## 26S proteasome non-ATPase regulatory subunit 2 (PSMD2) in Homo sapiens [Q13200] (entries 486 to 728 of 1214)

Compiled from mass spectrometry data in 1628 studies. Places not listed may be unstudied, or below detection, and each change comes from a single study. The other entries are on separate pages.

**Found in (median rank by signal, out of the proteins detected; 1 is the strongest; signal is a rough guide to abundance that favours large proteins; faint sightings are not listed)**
- HCA2 fibroblasts; rank 320 of 2000 (1 study)
- bone marrow mesenchymal stromal cells; rank 490 of 4800 (2 studies, 240 to 750)
- BT12 cells; rank 340 of 2400 (1 study)
- double-positive cells; rank 540 of 5800 (1 study)
- skin-derived mast cells; rank 460 of 4100 (1 study)
- head and neck squamous cell carcinoma tumor; rank 690 of 9200 (1 study)
- MOLM-13 cells; rank 500 of 4800 (4 studies, 340 to 710)
- EA.hy926 cells; rank 640 of 7900 (2 studies, 540 to 740)
- ventricular zone; rank 360 of 2600 (1 study)
- HL-60 cells; rank 490 of 4600 (6 studies, 250 to 980)
- brown adipocytes; rank 400 of 3100 (1 study)
- CD34+ bone marrow cells; rank 460 of 4100 (1 study)
- CD4+ CAR-T cells; rank 520 of 5100 (1 study)
- NCI-H292 cells; rank 330 of 2000 (1 study)
- KM12 cells; rank 540 of 5500 (2 studies, 370 to 720)
- luminal progenitor cells; rank 560 of 5800 (1 study)
- low-density neutrophils; rank 420 of 3200 (1 study)
- neuroblastoma cells; rank 380 of 2700 (2 studies, 200 to 570)
- Burkitt lymphoma tumor; rank 510 of 4900 (1 study)
- soleus muscle; rank 500 of 4700 (2 studies, 270 to 740)
- pluripotent stem cells; rank 560 of 5600 (1 study)
- HEK293 Flp-In cells; rank 680 of 8400 (1 study)
- HSMM-C3 cells; rank 480 of 4100 (1 study)
- cartilage chondrocytes; rank 410 of 3100 (1 study)
- SNU-387 cells; rank 590 of 6300 (2 studies, 480 to 710)
- Caki-2 cells; rank 340 of 2100 (2 studies, 190 to 490)
- HPB-ALL cells; rank 430 of 3200 (1 study)
- SW620 cells; rank 540 of 5000 (6 studies, 240 to 670)
- metastatic tumor; rank 340 of 2100 (1 study)
- RMG-1 cells; rank 380 of 2500 (1 study)
- iPSC-derived midbrain progenitor cells; rank 620 of 6700 (1 study)
- bone marrow mesenchymal progenitor cells; rank 450 of 3500 (1 study)
- HT-29 cells; rank 640 of 7100 (6 studies, 210 to 970)
- ReN-derived astrocytes; rank 370 of 2300 (1 study)
- cortical neurons; rank 360 of 2200 (1 study)
- placental villi (Homo sapiens with Zika virus); rank 440 of 3200 (1 study)
- nasal epithelium ALI culture; rank 500 of 4300 (1 study)
- skull bone marrow; rank 510 of 4300 (1 study)
- RT-112 cells; rank 390 of 2600 (2 studies, 120 to 660)
- nasal epithelium ALI culture (Homo sapiens with Severe acute respiratory syndrome coronavirus 2); rank 510 of 4300 (1 study)
- skin organoid epidermis; rank 650 of 7100 (1 study)
- LNCaP-abl cells; rank 340 of 1900 (1 study)
- peripheral blood leukemia cells; rank 580 of 5600 (3 studies, 580 to 600)
- differentiated neurons; rank 440 of 3200 (1 study)
- C1R cells; rank 370 of 2200 (1 study)
- T-ALL cells; rank 540 of 4800 (2 studies, 520 to 560)
- iPSC-derived cardioids; rank 530 of 4600 (1 study)
- right atrium; rank 570 of 5200 (2 studies, 520 to 620)
- coronary artery endothelial cells; rank 490 of 3900 (4 studies, 120 to 850)
- OCI-AML3 cells; rank 520 of 4300 (3 studies, 320 to 680)
- trophectoderm stem cells; rank 440 of 3000 (1 study)
- HMEC-1 cells; rank 460 of 3300 (1 study)
- choroid plexus organoids; rank 640 of 6300 (1 study)
- pancreatic islets; rank 550 of 4700 (3 studies, 480 to 960)
- MUTZ-3 cells; rank 520 of 4200 (1 study)
- MEG-01 cells; rank 690 of 7300 (2 studies, 640 to 740)
- IMR-90 cells; rank 700 of 7500 (1 study)
- paraganglioma; rank 480 of 3500 (1 study)
- H1688 cells; rank 380 of 2200 (1 study)
- iPSC-derived astrocytes; rank 670 of 6800 (4 studies, 430 to 760)
- liver spheroids; rank 500 of 3700 (2 studies, 370 to 620)
- endothelial colony forming cells; rank 750 of 8300 (1 study)
- iPSC-derived cardiomyocytes; rank 560 of 4600 (8 studies, middle half 440 to 730)
- HFE cells; rank 340 of 1700 (1 study)
- Flp-In 293 cells; rank 720 of 7700 (1 study)
- colon organoids; rank 480 of 3300 (3 studies, 210 to 490)
- OE19 cells; rank 470 of 3200 (1 study)
- bone marrow leukemic blasts; rank 390 of 2200 (1 study)
- monocytes; rank 450 of 2900 (4 studies, 340 to 1100)
- HEL cells; rank 620 of 5500 (1 study)
- patient-derived tumoroids; rank 690 of 6600 (1 study)
- UMRC-2 cells; rank 410 of 2400 (1 study)
- SK-N-SH cells (Homo sapiens with Severe acute respiratory syndrome coronavirus 2); rank 580 of 4600 (1 study)
- germinal vesicle oocytes; rank 660 of 6000 (1 study)
- A2780 cells; rank 670 of 6100 (4 studies, 470 to 830)
- KM12C cells; rank 700 of 6800 (1 study)
- left atrium; rank 620 of 5300 (1 study)
- pancreatic ductal adenocarcinoma xenograft (Homo sapiens with Mus musculus); rank 450 of 2800 (1 study)
- pancreas; rank 510 of 3600 (6 studies, 450 to 1100)
- olfactory neuroepithelial cells; rank 470 of 2900 (1 study)
- jejunal enteroids; rank 710 of 6700 (1 study)
- small airway; rank 440 of 2600 (1 study)
- Huh7 xenograft tumor (Homo sapiens with Mus musculus); rank 580 of 4400 (1 study)
- SK-MEL-2 cells; rank 700 of 6600 (1 study)
- peripheral blood AML blasts; rank 650 of 5500 (1 study)
- CD3+ T cells; rank 480 of 3100 (1 study)
- CD4+ T cells; rank 630 of 5200 (4 studies, 370 to 1800)
- stem cell-derived islets; rank 600 of 4700 (1 study)
- MKN cells; rank 420 of 2200 (1 study)
- esophagus; rank 470 of 2800 (6 studies, 350 to 1000)
- CuFi-5 cells; rank 540 of 3700 (1 study)
- nasal mucosa; rank 440 of 2400 (2 studies, 300 to 580)
- epidermis; rank 400 of 2100 (4 studies, 220 to 700)
- colon mucosa; rank 540 of 3700 (4 studies, 440 to 790)
- pelvis bone marrow; rank 660 of 5500 (1 study)
- neuroepithelial stem cells; rank 510 of 3200 (1 study)
- induced hepatocytes; rank 680 of 5900 (1 study)
- kidney tubules; rank 630 of 5000 (1 study)
- red blood cells; rank 200 of 520 (8 studies, middle half 160 to 220)
- epidermal keratinocytes; rank 480 of 2900 (3 studies, 62 to 800)
- SK-MEL-239 cells; rank 610 of 4700 (1 study)
- placental villi; rank 510 of 3200 (1 study)
- dentate gyrus; rank 630 of 4900 (1 study)
- regulatory T cells; rank 510 of 3100 (1 study)
- colorectal tumor; rank 580 of 4000 (5 studies, 480 to 1400)
- MV4-11 cells; rank 730 of 6300 (6 studies, 340 to 880)
- IGROV1 cells; rank 660 of 5200 (1 study)
- blood; rank 280 of 950 (3 studies, 230 to 380)
- AGS cells; rank 670 of 5300 (3 studies, 610 to 770)
- WM-266-4 cells; rank 460 of 2500 (1 study)
- lung alveoli; rank 380 of 1700 (1 study)
- LN-229 cells; rank 410 of 2000 (2 studies, 220 to 600)
- pelvis; rank 680 of 5400 (1 study)
- monocyte-derived dendritic cells; rank 430 of 2100 (1 study)
- NUGC cells; rank 440 of 2200 (1 study)
- bone marrow reticulocytes; rank 390 of 1700 (1 study)
- ovarian carcinoma; rank 620 of 4400 (1 study)
- mature monocyte-derived dendritic cells (Homo sapiens with human herpesvirus 1); rank 570 of 3800 (1 study)
- conventional CD4+ T cells; rank 510 of 3000 (1 study)
- MCF10A cells; rank 540 of 3400 (11 studies, middle half 300 to 670)
- left atrial appendage; rank 440 of 2200 (1 study)
- craniopharyngioma; rank 570 of 3600 (1 study)
- pancreatic tumor; rank 680 of 5100 (4 studies, 520 to 840)
- pancreatic tumor epithelium; rank 540 of 3200 (1 study)
- LX-2 cells; rank 820 of 7300 (2 studies, 740 to 890)
- proximal tubular epithelial cells; rank 760 of 6400 (1 study)
- H460 cells; rank 660 of 4800 (2 studies, 430 to 890)
- SEM cells; rank 860 of 8100 (1 study)
- iPSC-derived microglia; rank 660 of 4800 (4 studies, 450 to 860)
- Purkinje cells; rank 560 of 3400 (1 study)
- dermis; rank 480 of 2500 (2 studies, 280 to 680)
- bone marrow; rank 600 of 3800 (2 studies, 490 to 700)
- OVSAHO cells; rank 680 of 5000 (1 study)
- monocyte-derived mature dendritic cells; rank 600 of 3900 (1 study)
- Huh-7 Lunet cells; rank 500 of 2700 (1 study)
- glioblastoma; rank 580 of 3600 (7 studies, 220 to 1100)
- oral squamous cell carcinoma tissue; rank 400 of 1700 (1 study)
- breast tumor; rank 550 of 3200 (9 studies, middle half 490 to 660)
- patient-derived glioblastoma cells; rank 620 of 4100 (1 study)
- articular chondrocytes; rank 830 of 7200 (1 study)
- iPSC-derived neural stem cells (Homo sapiens with Zika virus); rank 380 of 1500 (1 study)
- HCC1937 cells; rank 630 of 4100 (1 study)
- SUP-T1 cells; rank 510 of 2700 (2 studies, 340 to 680)
- mature monocyte-derived dendritic cells; rank 610 of 3800 (1 study)
- iPSC-derived dopaminergic neurons; rank 920 of 8800 (1 study)
- epithelial cells; rank 530 of 2900 (1 study)
- kidney cortex; rank 680 of 4600 (2 studies, 520 to 840)
- retina; rank 640 of 4100 (2 studies, 300 to 970)
- AC16 cells (Homo sapiens with Severe acute respiratory syndrome coronavirus 2); rank 660 of 4400 (1 study)
- intrahepatic cholangiocarcinoma cell lines; rank 520 of 2700 (1 study)
- visceral adipose tissue; rank 480 of 2300 (3 studies, 440 to 700)
- embryo; rank 350 of 1200 (1 study)
- KM12SM cells; rank 830 of 6700 (1 study)
- lens; rank 300 of 880 (2 studies, 290 to 310)
- pheochromocytoma cells; rank 620 of 3600 (1 study)
- adipose-derived stem cells; rank 570 of 3100 (1 study)
- upper respiratory tract swabs (Homo sapiens with Severe acute respiratory syndrome coronavirus 2); rank 360 of 1200 (1 study)
- umbilical cord blood; rank 480 of 2200 (1 study)
- B cells; rank 550 of 2900 (3 studies, 340 to 1100)
- CD8+ CAR-T cells; rank 820 of 6400 (1 study)
- SW1463 cells; rank 960 of 8600 (1 study)
- kidney tubulointerstitium; rank 850 of 6800 (1 study)
- exocrine pancreas parenchyma; rank 510 of 2500 (1 study)
- microglia; rank 880 of 7200 (1 study)
- MD55A3 cells; rank 910 of 7700 (1 study)
- thyroid gland; rank 650 of 4000 (3 studies, 500 to 1100)
- hCMEC/D3 cells; rank 770 of 5500 (2 studies, 730 to 810)
- endometrial stromal cells; rank 370 of 1300 (1 study)
- iPSC-derived neural stem cells (Homo sapiens with Dengue virus); rank 400 of 1500 (1 study)
- naive B cells; rank 600 of 3300 (2 studies, 530 to 670)
- transplanted colon organoids; rank 710 of 4700 (1 study)
- mature monocyte-derived dendritic cells (Homo sapiens with human herpesvirus 2); rank 650 of 3800 (1 study)
- monocyte-derived mature dendritic cells (Homo sapiens with Human alphaherpesvirus 1); rank 650 of 3900 (1 study)
- colon submucosa/wall; rank 580 of 3000 (1 study)
- cultured adipocytes; rank 820 of 6000 (1 study)
- heart left ventricle; rank 590 of 3100 (5 studies, 370 to 970)
- SK-N-BE(2)-C cells; rank 730 of 4700 (1 study)
- honeycomb cyst airway; rank 630 of 3500 (1 study)
- MCF7-TR cells; rank 380 of 1300 (1 study)
- MSTO-211H spheroids; rank 200 of 360 (1 study)
- gastric tumor tissue; rank 410 of 1500 (1 study)
- CD8+ T cells; rank 520 of 2400 (4 studies, 370 to 580)
- BE(2)-C cells; rank 790 of 5400 (2 studies, 520 to 1100)
- neutrophils; rank 590 of 3100 (4 studies, 220 to 800)
- anterior lens capsule; rank 790 of 5500 (1 study)
- mature scar; rank 400 of 1400 (1 study)
- vertebra; rank 820 of 5700 (1 study)
- iPSC-derived macrophages; rank 730 of 4500 (4 studies, 460 to 800)
- skull; rank 700 of 4200 (2 studies, 600 to 810)
- endometrium; rank 680 of 4000 (1 study)
- C3A cells; rank 640 of 3400 (1 study)
- hematopoietic stem cells; rank 640 of 3500 (1 study)
- platelets; rank 630 of 3300 (6 studies, 370 to 870)
- oral squamous cell carcinoma; rank 740 of 4600 (1 study)
- BeWo b30 cells; rank 690 of 4000 (1 study)
- adrenal gland; rank 870 of 6300 (3 studies, 760 to 1300)
- monocyte-derived macrophages; rank 720 of 4300 (9 studies, middle half 480 to 970)
- leukemic stem/progenitor cells; rank 980 of 7800 (1 study)
- Merkel cell carcinoma xenograft tumor (Homo sapiens with Mus musculus); rank 1100 of 11000 (1 study)
- intestinal organoid monolayers (Homo sapiens with microbial community); rank 880 of 6300 (1 study)
- colon goblet cells; rank 910 of 6800 (1 study)
- monocyte-derived mature dendritic cells (Homo sapiens with Human alphaherpesvirus 2); rank 690 of 3900 (1 study)
- mobilized peripheral blood CD34+ cells; rank 1000 of 8300 (1 study)
- MDA-MB-415 cells; rank 720 of 4000 (1 study)
- glomerulus; rank 490 of 1800 (4 studies, 400 to 850)
- SiHa cells; rank 430 of 1400 (1 study)
- liver; rank 780 of 4700 (21 studies, middle half 570 to 960)
- CD8+ T cell clones; rank 610 of 2800 (1 study)
- blood neutrophils; rank 670 of 3500 (10 studies, middle half 570 to 1200)
- skin; rank 620 of 2900 (13 studies, middle half 500 to 730)
- blastocyst; rank 870 of 5800 (1 study)
- kidney organoids; rank 710 of 3800 (2 studies, 700 to 730)
- hepatocytes; rank 690 of 3500 (7 studies, 600 to 1100)
- imBMEP-A cells; rank 690 of 3500 (1 study)
- adipose tissue mast cells; rank 630 of 3000 (1 study)
- epidermis of skin equivalent; rank 700 of 3700 (1 study)
- CA1 region of hippocampus; rank 850 of 5300 (1 study)
- tumor-associated macrophages; rank 800 of 4700 (2 studies, 430 to 1200)
- skin tumor; rank 940 of 6500 (1 study)
- NCI-H23 cells; rank 870 of 5400 (2 studies, 620 to 1100)
- iPSC-derived neural stem cells; rank 460 of 1500 (1 study)
- ocular surface; rank 470 of 1600 (1 study)
- RH36 cells; rank 780 of 4300 (1 study)
- mitral valve; rank 650 of 3000 (1 study)
- glioblastoma tumor; rank 670 of 3100 (1 study)
- exocrine pancreas; rank 910 of 5800 (2 studies, 670 to 1100)
- HEK293T cells (Homo sapiens with Human immunodeficiency virus 2); rank 340 of 820 (1 study)
- skin mast cells; rank 640 of 2900 (1 study)
- chorionic villi; rank 330 of 770 (1 study)
- PANC-1 and stellate cell co-culture; rank 570 of 2200 (1 study)
- SK-BR-3 cells; rank 910 of 5600 (3 studies, 330 to 2000)
- lung; rank 690 of 3200 (10 studies, middle half 500 to 770)
- meningioma; rank 490 of 1600 (2 studies, 440 to 550)
- thrombus; rank 520 of 1800 (2 studies, 250 to 780)
- cerebral cortex; rank 840 of 4600 (6 studies, 600 to 1200)
- entorhinal cortex; rank 860 of 4800 (1 study)
- frontal lobe; rank 680 of 3000 (1 study)
- aortic smooth muscle cells; rank 910 of 5300 (1 study)
- high-grade glioma; rank 740 of 3500 (2 studies, 510 to 970)
- tonsil; rank 750 of 3600 (2 studies, 710 to 800)
- hippocampus; rank 810 of 4100 (4 studies, 740 to 1100)
- PEO1 cells; rank 1000 of 6300 (1 study)
- Huh7 cells (Homo sapiens with Zika virus); rank 540 of 1800 (1 study)